# CCT-alpha (EOG090X033I) in Daphnia magna

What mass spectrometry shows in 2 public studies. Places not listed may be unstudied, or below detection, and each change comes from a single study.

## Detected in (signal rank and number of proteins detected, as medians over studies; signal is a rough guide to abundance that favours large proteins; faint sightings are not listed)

• gut	#630 of 5000 (1 study)
• whole body	#610 of 4400 (1 study)
• whole organism	#520 of 2300 (1 study)